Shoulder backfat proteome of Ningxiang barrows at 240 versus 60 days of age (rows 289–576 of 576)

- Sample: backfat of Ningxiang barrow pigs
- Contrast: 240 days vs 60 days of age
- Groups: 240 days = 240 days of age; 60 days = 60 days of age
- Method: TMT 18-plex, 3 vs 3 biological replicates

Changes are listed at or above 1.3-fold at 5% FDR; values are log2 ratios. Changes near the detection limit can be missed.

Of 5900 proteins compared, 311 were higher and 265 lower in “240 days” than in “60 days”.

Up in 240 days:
Gene or accession	Protein id	Protein	Log2 fold change	Consistent replicates	q
A0A4X1W9B0	A0A4X1W9B0	Prenylcys_lyase domain-containing protein	+0.6	3/3	0.02
SLC16A7	F1SKD6	Monocarboxylate transporter 2	+0.6	3/3	0.02
A0A8D0MV89	A0A8D0MV89	NADH-cytochrome b5 reductase	+0.6	3/3	0.02
TOM1L1	A0A286ZN79	Target of myb1 like 1 membrane trafficking protein	+0.6	3/3	0.007
A0A4X1W2W8	A0A4X1W2W8	Basement membrane-specific heparan sulfate proteoglycan core protein	+0.6	3/3	0.008
A0A8D0NGJ4	A0A8D0NGJ4	Rhodanese domain-containing protein	+0.6	3/3	0.04
A0A8D1ME23	A0A8D1ME23	Uncharacterized protein	+0.6	3/3	0.007
ELOVL6	A0A287AXV6	Elongation of very long chain fatty acids protein 6	+0.6	3/3	0.01
GNB2	A0A4X1UES8	Uncharacterized protein	+0.6	3/3	0.006
BPGM	A0A4X1VTD9	Phosphoglycerate mutase	+0.6	3/3	0.03
GNB1	A0A0B8RZJ8	Guanine nucleotide binding protein (G protein), beta polypeptide 1	+0.6	3/3	0.007
A0A068F143	A0A068F143	Glutathione peroxidase	+0.6	3/3	0.02
A0A8D0WJ06	A0A8D0WJ06	Adducin 2	+0.6	3/3	0.02
GNG2	A0A4X1WDD8	Guanine nucleotide-binding protein subunit gamma	+0.6	3/3	0.02
A0A8D0N5C2	A0A8D0N5C2	Wolframin	+0.6	3/3	0.05
RIDA	A0A4X1TZT4	2-iminobutanoate/2-iminopropanoate deaminase	+0.6	3/3	0.03
A0A8D0JSU6	A0A8D0JSU6	Uncharacterized protein	+0.6	3/3	0.02
COMMD8	A0A8D1ZRF9	COMM domain containing 8	+0.6	3/3	0.005
NMT2	A0A8D1L4Q0	N-myristoyltransferase 2	+0.6	3/3	0.04
RAP1A	A0A4X1TAH5	Uncharacterized protein	+0.6	3/3	0.007
A0A4X1TKK0	A0A4X1TKK0	Acid sphingomyelinase-like phosphodiesterase	+0.6	3/3	0.007
CHMP6	A0A4X1UBE5	Uncharacterized protein	+0.6	3/3	0.008
VWA1	A0A8D0T9R7	von Willebrand factor A domain containing 1	+0.6	3/3	0.04
ARL8A	A0A4X1SDU0	ADP ribosylation factor like GTPase 8A	+0.6	3/3	0.02
RAB3A	A0A8D0M6L8	Ras-related protein Rab-3A	+0.6	3/3	0.03
TLCD3A	A0A8D1PDB0	TLC domain containing 3A	+0.6	3/3	0.01
PLAAT3	A0A8D0P723	Phospholipase A and acyltransferase 3	+0.6	3/3	0.02
TWNK	A0A4X1U2S5	SF4 helicase domain-containing protein	+0.6	2/2	0.04
PLA1A	A0A4X1T3Z0	Uncharacterized protein	+0.6	3/3	0.03
BLVRB	A0A4X1SPS1	NAD(P)-bd_dom domain-containing protein	+0.6	3/3	0.02
COMTD1	A0A4X1SNZ1	Uncharacterized protein	+0.6	3/3	0.02
SORBS2	A0A8D1LUP2	Sorbin and SH3 domain containing 2	+0.5	3/3	0.01
RTN4	A0A8D1XPR7	Reticulon	+0.5	3/3	0.02
HRAS	A0A4X1VY32	HRas proto-oncogene, GTPase	+0.5	3/3	0.04
A0A8D1KGQ4	A0A8D1KGQ4	Platelet glycoprotein 4	+0.5	3/3	0.01
MGLL	A0A4X1TW10	Hydrolase_4 domain-containing protein	+0.5	3/3	0.04
A0A8D1V199	A0A8D1V199	Palmdelphin	+0.5	3/3	0.007
A0A4X1VA84	A0A4X1VA84	Thioredoxin domain-containing protein	+0.5	3/3	0.01
KIAA0930	A0A4X1W4Q7	Uncharacterized protein	+0.5	3/3	0.03
CIDEC	F6Q9H5	Cell death inducing DFFA like effector c	+0.5	3/3	0.03
CYP2S1	A0A287A8C0	Cytochrome P450	+0.5	3/3	0.03
A0A4X1TK66	A0A4X1TK66	Serine incorporator 1	+0.5	3/3	0.01
A0A4X1T635	A0A4X1T635	Lipocln_cytosolic_FA-bd_dom domain-containing protein	+0.5	3/3	0.008
RRAS2	A0A8D2BBE5	RAS related 2	+0.5	3/3	0.006
A0A286ZSX6	A0A286ZSX6	Ig-like domain-containing protein	+0.5	3/3	0.03
CDIPT	A0A8D0SPA8	CDP-diacylglycerol--inositol 3-phosphatidyltransferase	+0.5	3/3	0.007
COL4A2	A0A8D0V5T4	Collagen type IV alpha 2 chain	+0.5	3/3	0.02
ALOX5AP	A0A4X1TIT9	Arachidonate 5-lipoxygenase-activating protein	+0.5	2/2	0.04
LIN7A	A0A4X1UVC7	Protein lin-7 homolog	+0.5	3/3	0.03
RNF170	A0A4X1UBY4	E3 ubiquitin-protein ligase RNF170	+0.5	3/3	0.03
A0A4X1TNJ3	A0A4X1TNJ3	Parvin alpha	+0.5	3/3	0.02
KDSR	A0A4X1TPL5	3-ketodihydrosphingosine reductase	+0.5	3/3	0.02
A0A480ZHW3	A0A480ZHW3	Uncharacterized protein isoform X1	+0.5	3/3	0.04
ARL5A	A0A8D2A420	ADP ribosylation factor like GTPase 5A	+0.5	3/3	0.05
COMMD10	A0A8D1MNX2	COMM domain containing 10	+0.5	3/3	0.006
A0A8D0JIX1	A0A8D0JIX1	Uncharacterized protein	+0.5	3/3	0.02
DHRS7	F1SSI2	Dehydrogenase/reductase 7	+0.5	3/3	0.007
AIFM2	A0A287BBY7	Apoptosis inducing factor mitochondria associated 2	+0.5	3/3	0.01
A0A8D1Z5K7	A0A8D1Z5K7	ADP-ribosyl cyclase/cyclic ADP-ribose hydrolase	+0.5	3/3	0.04
SYNGR1	A0A4X1VUZ4	MARVEL domain-containing protein	+0.5	3/3	0.02
CTNNAL1	A0A4X1VBU7	Uncharacterized protein	+0.5	3/3	0.02
PEBP1	A0A4X1TTH9	Uncharacterized protein	+0.5	3/3	0.04
A0A8D0LEL4	A0A8D0LEL4	Uncharacterized protein	+0.5	3/3	0.007
A0A8D1DT25	A0A8D1DT25	protein-ribulosamine 3-kinase	+0.5	3/3	0.01
A0A4X1TEE6	A0A4X1TEE6	Glutathione S-transferase	+0.5	2/2	0.02
THEM6	A0A4X1SDM2	Uncharacterized protein	+0.5	3/3	0.04
LIMS1	A0A8D1M8F7	LIM and senescent cell antigen-like-containing domain protein	+0.5	3/3	0.02
A0A8D0WEX0	A0A8D0WEX0	Ragulator complex protein LAMTOR3	+0.5	3/3	0.02
C17H20orf27	A0A4X1V7I1	Adipose-secreted signaling protein	+0.5	3/3	0.01
EHD4	A0A4X1V093	Uncharacterized protein	+0.5	3/3	0.04
LAMB2	A0A287AWV5	Laminin subunit beta-2	+0.5	3/3	0.05
DUSP3	A0A4X1TQI1	Dual specificity protein phosphatase	+0.5	3/3	0.02
RHOA	I3LVS7	Ras homolog family member A	+0.5	3/3	0.007
A0A8D1VJ60	A0A8D1VJ60	Sushi, von Willebrand factor type A, EGF and pentraxin domain-containing protein 1	+0.5	3/3	0.04
STX7	A0A4X1V1X4	t-SNARE coiled-coil homology domain-containing protein	+0.5	3/3	0.01
A0A4X1SEW9	A0A4X1SEW9	Alpha-1,4 glucan phosphorylase	+0.5	3/3	0.03
CALCOCO2	A0A4X1UPT4	UBZ1-type domain-containing protein	+0.5	3/3	0.01
MRAS	A0A4X1TGN3	Uncharacterized protein	+0.5	3/3	0.02
TRAPPC6B	A0A4X1SVM0	Uncharacterized protein	+0.5	3/3	0.006
CP	A0A8D1C964	Ceruloplasmin	+0.5	3/3	0.01
CCDC69	A0A4X1TSQ0	Uncharacterized protein	+0.5	3/3	0.01
EFNA5	A0A8D1TPK3	EPH-related receptor tyrosine kinase ligand 7	+0.5	3/3	0.04
VIM	P02543	Vimentin	+0.5	3/3	0.02
NRAS	Q2MJK3	GTPase NRas	+0.5	3/3	0.007
LOC100739163	A0A8D1RYN1	Glutathione S-transferase P	+0.5	3/3	0.02
JCAD	A0A8D0SBR1	Junctional cadherin 5 associated	+0.5	2/2	0.02
CALHM5	A0A8D0ILV9	Calcium homeostasis modulator family member 5	+0.5	3/3	0.01
A0A8D0VF55	A0A8D0VF55	Transmembrane protein 120B	+0.5	3/3	0.02
A0A8D1KBP6	A0A8D1KBP6	Allograft inflammatory factor 1-like EF-hand domain-containing protein	+0.5	3/3	0.02
GNG11	A0A8D1SWS0	G protein subunit gamma 11	+0.5	3/3	0.04
GYS1	A0A4X1VZC5	Glycogen [starch] synthase	+0.5	3/3	0.01
APOC3	A0A5G2QLU1	Apolipoprotein C-III	+0.5	3/3	0.01
ILK	A0A480Q0Y5	59 kDa serine/threonine-protein kinase	+0.5	3/3	0.03
A0A8D0PNV5	A0A8D0PNV5	CD58 molecule	+0.5	3/3	0.03
GLNB1	A0A1K0H3U3	Globin B1	+0.5	3/3	0.03
A0A8D1ZXZ2	A0A8D1ZXZ2	Spectrin alpha chain, non-erythrocytic 1	+0.5	3/3	0.04
TRAPPC3	A0A4X1VYV4	Trafficking protein particle complex subunit	+0.4	3/3	0.01
A0A8D1IGG7	A0A8D1IGG7	VAMP associated protein B and C	+0.4	3/3	0.02
PALM	A0A4X1VUC0	Paralemmin-1	+0.4	3/3	0.03
A0A8D0IBZ7	A0A8D0IBZ7	Uncharacterized protein	+0.4	3/3	0.02
JAM3	A0A5G2QY29	Junctional adhesion molecule 3	+0.4	3/3	0.008
A0A480IQK1	A0A480IQK1	1-phosphatidylinositol 4-kinase	+0.4	3/3	0.01
INPP5K	A0A8D1AJ22	Inositol polyphosphate-5-phosphatase K	+0.4	3/3	0.03
A0A8D1TPM2	A0A8D1TPM2	von Willebrand factor	+0.4	3/3	0.02
JAK1	A0A8D0IW28	Uncharacterized protein	+0.4	3/3	0.01
A0A480Q390	A0A480Q390	Serine/threonine-protein kinase 16	+0.4	3/3	0.02
AGPAT2	A0A8D0QWY5	1-acyl-sn-glycerol-3-phosphate acyltransferase	+0.4	3/3	0.03
A0A481CI88	A0A481CI88	Putative D-lactate dehydrogenase, mitochondrial isoform 2	+0.4	3/3	0.04
VSIR	A0A4X1TD41	Ig-like domain-containing protein	+0.4	3/3	0.03
OSTM1	A0A4X1VCL3	Uncharacterized protein	+0.4	3/3	0.03
BORCS7	A0A4X1TT20	BLOC-1-related complex subunit 7	+0.4	3/3	0.02
CHCHD5	A0A4X1V615	Uncharacterized protein	+0.4	3/3	0.03
RSU1	A0A4X1U9D1	Ras suppressor protein 1	+0.4	3/3	0.03
A0A8D1YP81	A0A8D1YP81	Serpin B6	+0.4	3/3	0.03
CISD1	A0A4X1VB39	CDGSH iron sulfur domain 1	+0.4	3/3	0.01
NUDT14	A0A4X1TXC0	Nudix hydrolase domain-containing protein	+0.4	3/3	0.03
UBE2L3	A0A4X1UZ33	Ubiquitin conjugating enzyme E2 L3	+0.4	3/3	0.007
DTD1	F1SBH1	D-aminoacyl-tRNA deacylase	+0.4	3/3	0.04
EMC6	A0A4X1UAQ2	ER membrane protein complex subunit 6	+0.4	3/3	0.03
A0A4X1T1S1	A0A4X1T1S1	Heat shock factor-binding protein 1	+0.4	3/3	0.04
EHBP1	A0A4X1WCS4	EH domain binding protein 1	+0.4	3/3	0.01
PICALM	F1STS9	Phosphatidylinositol binding clathrin assembly protein	+0.4	3/3	0.01
CAB39	A0A4X1TIX1	Uncharacterized protein	+0.4	3/3	0.01
ANXA1	A0A8D0K5U3	Annexin A1	+0.4	3/3	0.01
FTH1	A0A8D1KMQ5	Ferritin	+0.4	3/3	0.02
ALDH7A1	A0A8D0HTF5	Aldehyde dehydrogenase 7 family member A1	+0.4	3/3	0.04
PGRMC2	A0A4X1VFE0	Cytochrome b5 heme-binding domain-containing protein	+0.4	3/3	0.02
A0A8D0NWR0	A0A8D0NWR0	CD151 molecule (Raph blood group)	+0.4	3/3	0.02
GOT1	P00503	Aspartate aminotransferase, cytoplasmic	+0.4	3/3	0.03
A0A8D0I5Q5	A0A8D0I5Q5	Uncharacterized protein	+0.4	3/3	0.05
TBCB	A0A8D0NB74	Uncharacterized protein	+0.4	3/3	0.006
LYRM9	A0A8D1BJ44	LYR motif containing 9	+0.4	3/3	0.04
A0A8D0LEX7	A0A8D0LEX7	Uncharacterized protein	+0.4	3/3	0.02
GNAI3	A0A4X1TDW5	G protein subunit alpha i3	+0.4	3/3	0.01
Q29220	Q29220	Tubulin alpha-3 chain	+0.4	3/3	0.01
FUNDC2	Q864V5	FUN14 domain-containing protein 2	+0.4	3/3	0.01
STX12	A0A8D0XI23	Syntaxin 12	+0.4	3/3	0.008
YES1	A0A8D1WJS6	Tyrosine-protein kinase	+0.4	3/3	0.01
A0A8D0ZE83	A0A8D0ZE83	Lipid droplet-associated hydrolase	+0.4	3/3	0.02
ALG6	A0A287A1X4	Alpha-1,3-glucosyltransferase	+0.4	3/3	0.02
A0A8D0T0Y5	A0A8D0T0Y5	Serpin domain-containing protein	+0.4	3/3	0.02
GNAQ	Q2PKF4	Guanine nucleotide-binding protein G(q) subunit alpha	+0.4	3/3	0.02
KYAT3	A0A4X1UBJ2	Cysteine-S-conjugate beta-lyase 2	+0.4	3/3	0.007
PLBD1	A0A4X1V6H5	Phospholipase B-like	+0.4	3/3	0.02
CHMP3	A0A4X1W457	Charged multivesicular body protein 3	+0.4	3/3	0.02
PAWR	A0A8D1CTD6	Pro-apoptotic WT1 regulator	+0.4	3/3	0.02
KHK	A0A481CXQ5	Ketohexokinase	+0.4	3/3	0.05
MXRA7	A0A8D0SAW5	Bifunctional arginine demethylase and lysyl-hydroxylase JMJD6	+0.4	3/3	0.05
A0A480S9R4	A0A480S9R4	Protein disulfide-isomerase	+0.4	3/3	0.008
NDRG2	A0A480ZBJ4	Protein NDRG2	+0.4	3/3	0.04
SBDS	F1RJJ3	Ribosome maturation protein SBDS	+0.4	3/3	0.02
TBCA	A0A8D0ZRK3	Tubulin-specific chaperone A	+0.4	3/3	0.01
CLIC5	A0A5G2Q7W2	Chloride intracellular channel protein	+0.4	3/3	0.04
PHLDA3	A0A4X1SI48	PH domain-containing protein	+0.4	3/3	0.04
PLIN1	A0A4X1TXN4	Perilipin	+0.4	3/3	0.01
BORCS5	A0A4X1V190	BLOC-1-related complex subunit 5	+0.4	3/3	0.02
A0A4X1SRH7	A0A4X1SRH7	Lactoylglutathione lyase	+0.4	3/3	0.009
VMA21	A0A8D1TFE1	Vacuolar ATPase assembly factor VMA21	+0.4	3/3	0.02
A0A8D0RL70	A0A8D0RL70	NEDD8-conjugating enzyme UBC12	+0.4	3/3	0.008
STX4	A0A8D0S7A0	Syntaxin 4	+0.4	3/3	0.01
PRNP	A0A8D1W291	Major prion protein	+0.4	3/3	0.02
ASL	A0A4X1SZQ3	Argininosuccinate lyase	+0.4	3/3	0.04
RILPL1	A0A4X1UKP6	Uncharacterized protein	+0.4	3/3	0.008
CLIC2	A0A4X1T8K6	Chloride intracellular channel protein	+0.4	3/3	0.03
GNAS	A0A8D0WIW3	Guanine nucleotide-binding protein G(s) subunit alpha	+0.4	3/3	0.009
EFR3A	A0A8D1DFG1	EFR3 homolog A	+0.4	3/3	0.01
A0A8D0KAV8	A0A8D0KAV8	Uncharacterized protein	+0.4	3/3	0.01

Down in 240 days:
Id	Accession	Description	Log2 fold change	Consistent replicates	q
A0A480JW12	A0A480JW12	Trifunctional purine biosynthetic protein adenosine-3	-0.5	3/3	0.01
AARSD1	A0A4X1TWS8	Alanyl-tRNA synthetase domain containing 1	-0.5	3/3	0.008
A0A8D0LMD7	A0A8D0LMD7	Uncharacterized protein	-0.5	3/3	0.01
A0A8D0R6D0	A0A8D0R6D0	Histone H2B	-0.5	3/3	0.02
GOLM2	A0A8D1UND0	Protein GOLM2	-0.5	3/3	0.007
A0A480KLN9	A0A480KLN9	Nucleoside diphosphate-linked moiety X motif 8 isoform 1	-0.5	2/2	0.03
A0A8D1PHA0	A0A8D1PHA0	Large ribosomal subunit protein eL19	-0.5	3/3	0.008
FOXRED1	A0A8D0ZRE5	FAD dependent oxidoreductase domain containing 1	-0.5	2/2	0.04
A0A8D0R2Q8	A0A8D0R2Q8	Acetoacetyl-CoA synthetase	-0.5	3/3	0.01
DHX36	A0A8D0JTX4	DEAH-box helicase 36	-0.5	3/3	0.02
MRPL43	F1S8U4	39S ribosomal protein L43, mitochondrial isoform X2	-0.5	3/3	0.01
PYCR2	A0A8D0IK59	Pyrroline-5-carboxylate reductase 2	-0.5	3/3	0.03
RPL15	A0A4X1UNF3	Ribosomal protein L15	-0.5	2/2	0.01
A0A8D0PBW9	A0A8D0PBW9	Multifunctional fusion protein	-0.5	3/3	0.03
LOC100523668	A0A287BSF6	GB1/RHD3-type G domain-containing protein	-0.5	3/3	0.04
GFPT2	F1S5Q1	Glutamine--fructose-6-phosphate transaminase (isomerizing)	-0.5	3/3	0.02
MRPL3	A0A140UHW4	Large ribosomal subunit protein uL3m	-0.5	3/3	0.02
PASK	F1SI05	PAS domain containing serine/threonine kinase	-0.5	3/3	0.01
MRPS15	A0A8D0J8Z0	Mitochondrial ribosomal protein S15	-0.5	3/3	0.02
A0A480JGH8	A0A480JGH8	Pyruvate kinase	-0.5	3/3	0.03
RRS1	A0A8D1H3D5	Ribosome biogenesis regulator 1 homolog	-0.5	3/3	0.02
A0A4X1VCA9	A0A4X1VCA9	Nudix hydrolase domain-containing protein	-0.5	3/3	0.01
EIF2S3	I3LUM9	Protein-synthesizing GTPase	-0.5	3/3	0.03
IRF3	A0A8D1DL76	Interferon regulatory factor 3	-0.5	3/3	0.05
EBNA1BP2	I3L6I8	EBNA1 binding protein 2	-0.5	2/2	0.03
MRPL28	A0A5G2QIA8	39S ribosomal protein L28, mitochondrial	-0.5	2/2	0.01
UGGT2	A0A4X1UWP1	Uncharacterized protein	-0.5	3/3	0.02
BCL9L	A0A8D0QVS9	B-cell lymphoma 9 beta-catenin binding domain-containing protein	-0.5	2/2	0.03
NASP	A0A5G2QJ28	Nuclear autoantigenic sperm protein	-0.5	3/3	0.008
NOP58	A0A8D0PVA7	Nucleolar protein 58	-0.5	3/3	0.02
A0A8D1JI61	A0A8D1JI61	40S ribosomal protein S24	-0.4	3/3	0.02
A0A4X1W6X7	A0A4X1W6X7	Serine hydroxymethyltransferase	-0.4	3/3	0.03
MSH6	A0A4X1SFD9	DNA mismatch repair protein	-0.4	2/2	0.04
A0A480KT22	A0A480KT22	DNA replication licensing factor MCM6	-0.4	3/3	0.04
A0A480E0X6	A0A480E0X6	Protein XRP2	-0.4	3/3	0.03
A0A4X1T357	A0A4X1T357	Heterogeneous nuclear ribonucleoprotein U	-0.4	3/3	0.02
A0A4X1V2B5	A0A4X1V2B5	Acylglycerol kinase, mitochondrial	-0.4	3/3	0.009
FEN1	A0A4X1VNN0	Flap endonuclease 1	-0.4	3/3	0.03
NFIA	A0A4X1WBH2	Nuclear factor 1	-0.4	2/2	0.03
MRPL41	A0A8D1F1K9	Mitochondrial ribosomal protein L41	-0.4	3/3	0.01
A0A8D0YMZ3	A0A8D0YMZ3	Spermidine synthase	-0.4	3/3	0.01
PRPF40A	A0A8D1U8H9	Pre-mRNA processing factor 40 homolog A	-0.4	3/3	0.008
A0A4X1TWH6	A0A4X1TWH6	Insulin-like growth factor-binding protein 7	-0.4	3/3	0.02
A0A8D0UEH5	A0A8D0UEH5	Transducin beta like 2	-0.4	3/3	0.02
A0A480LR40	A0A480LR40	Tricarboxylate transport protein, mitochondrial isoform a	-0.4	3/3	0.03
PDGFRA	A0A4X1UCI4	Platelet-derived growth factor receptor alpha	-0.4	2/2	0.04
CCDC86	A0A4X1VLW1	Coiled-coil domain-containing protein 86	-0.4	2/2	0.04
RPS8	A0A4X1W9D1	40S ribosomal protein S8	-0.4	3/3	0.009
A0A480J5F2	A0A480J5F2	Collagen alpha-1(V) chain	-0.4	3/3	0.05
A0A8D0TSE1	A0A8D0TSE1	Uncharacterized protein	-0.4	3/3	0.02
A0A8D0V6N4	A0A8D0V6N4	Phosphatidylinositol 3,4,5-trisphosphate 3-phosphatase and dual-specificity protein phosphatase PTEN	-0.4	3/3	0.009
A0A8D0U721	A0A8D0U721	Protein disulfide-isomerase	-0.4	3/3	0.01
YBX3	A0A4X1V4G3	CSD domain-containing protein	-0.4	3/3	0.04
PAF1	A0A8D0S968	RNA polymerase II-associated factor 1 homolog	-0.4	2/2	0.04
A0A8D0LFE2	A0A8D0LFE2	Uncharacterized protein	-0.4	3/3	0.01
SELRC1	A0A4X1WC97	Uncharacterized protein	-0.4	3/3	0.02
A0A8D1RMH6	A0A8D1RMH6	Thioredoxin domain-containing protein 5	-0.4	3/3	0.01
A0A8D0Q286	A0A8D0Q286	Intraflagellar transport protein 27 homolog	-0.4	3/3	0.01
A0A480TRX5	A0A480TRX5	Ribonucleases P/MRP protein subunit POP1	-0.4	3/3	0.007
QPCTL	A0A286ZMY2	Glutaminyl-peptide cyclotransferase	-0.4	3/3	0.007
HNRNPA0	A0A8D1UUS4	Heterogeneous nuclear ribonucleoprotein A0	-0.4	3/3	0.01
NT5DC2	A0A8D1YDB7	5'-nucleotidase domain containing 2	-0.4	3/3	0.05
PCCB	P79384	Propionyl-CoA carboxylase beta chain, mitochondrial	-0.4	3/3	0.04
ALDH18A1	F1SC47	Delta-1-pyrroline-5-carboxylate synthase	-0.4	3/3	0.01
A0A481DNJ7	A0A481DNJ7	Farnesyl pyrophosphate synthase isoform a	-0.4	3/3	0.01
A0A8D0JT32	A0A8D0JT32	Uncharacterized protein	-0.4	3/3	0.008
A0A8D0LPP9	A0A8D0LPP9	Uncharacterized protein	-0.4	3/3	0.04
A0A8D0K373	A0A8D0K373	Uncharacterized protein	-0.4	3/3	0.03
RPL26L1	A0A4X1UCV5	KOW domain-containing protein	-0.4	3/3	0.02
TDRKH	A0A4X1W1G1	39S ribosomal protein L9, mitochondrial	-0.4	3/3	0.02
A0A8D0J6L7	A0A8D0J6L7	Uncharacterized protein	-0.4	3/3	0.01
CLPX	A0A8D0R5D0	ATP-dependent clpX-like chaperone, mitochondrial	-0.4	3/3	0.01
A0A4X1W4A1	A0A4X1W4A1	Uroporphyrinogen decarboxylase	-0.4	3/3	0.02
HM13	A0A4X1SRH2	Uncharacterized protein	-0.4	3/3	0.01
NUCB1	A0A4X1W1D7	Nucleobindin-1	-0.4	3/3	0.008
MRPS14	A0A8D0YV69	Mitochondrial ribosomal protein S14	-0.4	3/3	0.05
NIFK	A0A4X1SET4	RRM domain-containing protein	-0.4	3/3	0.01
TRIM28	A0A8D1AHL9	Tripartite motif containing 28	-0.4	3/3	0.007
RPL14	A0A4X1TRI7	60S ribosomal protein L14	-0.4	3/3	0.009
DBNL	A0A4X1U9F6	Uncharacterized protein	-0.4	3/3	0.03
DYM	A0A5G2QRC1	Dymeclin	-0.4	3/3	0.01
DDX5	A0A8D0S776	Probable ATP-dependent RNA helicase DDX5	-0.4	3/3	0.01
A0A8D1T891	A0A8D1T891	Ribonucleoside-diphosphate reductase	-0.4	3/3	0.02
A0A8D0K783	A0A8D0K783	Uncharacterized protein	-0.4	3/3	0.01
A0A480Y1I2	A0A480Y1I2	Transmembrane protein 41B isoform X1	-0.4	3/3	0.01
MX2	T2HW06	Interferon-induced GTP-binding protein MX2	-0.4	3/3	0.03
F6Q665	F6Q665	Gamma-aminobutyric acid receptor-associated protein	-0.4	2/2	0.05
SPTLC1	F1RN05	Serine palmitoyltransferase 1 isoform a	-0.4	3/3	0.02
A0A8D1VRA8	A0A8D1VRA8	Peroxisomal bifunctional enzyme	-0.4	3/3	0.04
PAPSS1	A0A287A7F4	3'-phosphoadenosine 5'-phosphosulfate synthase 1	-0.4	3/3	0.01
UGDH	A0A8D1VHY8	UDP-glucose 6-dehydrogenase	-0.4	3/3	0.04
GK	A0A8D0W0H5	Glycerol kinase	-0.4	3/3	0.02
IFIT5	A0A8D0WX68	Interferon induced protein with tetratricopeptide repeats 5	-0.4	3/3	0.03
GPX8	A0A4X1SMQ0	Glutathione peroxidase	-0.4	3/3	0.02
CNOT2	A0A8D1RZP3	CCR4-NOT transcription complex subunit 2	-0.4	3/3	0.02
A0A8D1MX69	A0A8D1MX69	Large ribosomal subunit protein eL37	-0.4	3/3	0.02
DCAF8	A0A8D1CLQ2	DDB1 and CUL4 associated factor 8	-0.4	3/3	0.02
A0A4X1UVE9	A0A4X1UVE9	Calcium homeostasis endoplasmic reticulum protein	-0.4	3/3	0.01
RPS13	F6Q5P0	40S ribosomal protein S13	-0.4	3/3	0.02
LOC100516295	A0A4X1TWR8	H15 domain-containing protein	-0.4	3/3	0.007
RPS9	A0A4X1VNN9	40S ribosomal protein S9	-0.4	3/3	0.008
MRPL19	A0A5G2QJX4	Mitochondrial ribosomal protein L19	-0.4	3/3	0.04
TM9SF2	A0A8D1CSQ8	Transmembrane 9 superfamily member	-0.4	3/3	0.03
HNRNPUL1	A0A8D0UF89	CEA cell adhesion molecule 1	-0.4	3/3	0.007
A0A8D0TQL2	A0A8D0TQL2	Large ribosomal subunit protein uL18	-0.4	3/3	0.009
RPN2	A0A8D0MSB7	Dolichyl-diphosphooligosaccharide--protein glycosyltransferase subunit 2	-0.4	3/3	0.01
A0A8D0IXY1	A0A8D0IXY1	Uncharacterized protein	-0.4	3/3	0.02
PTMS	A0A8D0RK83	Parathymosin	-0.4	3/3	0.05
COQ4	A0A8D1GD36	Coenzyme Q4	-0.4	3/3	0.03
ZC3H14	A0A287BD48	Zinc finger CCCH domain-containing protein 14	-0.4	3/3	0.01
PDIA5	F1SQ40	Protein disulfide isomerase family A member 5	-0.4	3/3	0.01
A0A480J3H0	A0A480J3H0	Translocon-associated protein subunit alpha	-0.4	3/3	0.02
TMEM91	A0A8D0UKE9	Branched chain keto acid dehydrogenase E1 subunit alpha	-0.4	3/3	0.02
A0A480HJT1	A0A480HJT1	Asparagine synthetase [glutamine-hydrolyzing]	-0.4	3/3	0.02
YBX1	A0A8D1VRH0	Y-box binding protein 1	-0.4	3/3	0.01
A0A8D1LXD0	A0A8D1LXD0	Protein phosphatase 2 scaffold subunit Abeta	-0.4	3/3	0.03
RBMX	A0A8D0TY40	RNA binding motif protein X-linked	-0.4	3/3	0.007
A0A8D0P099	A0A8D0P099	Pleiotropic regulator 1	-0.4	3/3	0.01
ELP3	A0A4X1V9Z0	Elongator complex protein 3	-0.4	3/3	0.007
A0A8D0Q6K9	A0A8D0Q6K9	Dihydrolipoyllysine-residue succinyltransferase component of 2-oxoglutarate dehydrogenase complex, mitochondrial	-0.4	3/3	0.03
GALNT2	A0A8D2BR01	Polypeptide N-acetylgalactosaminyltransferase	-0.4	3/3	0.01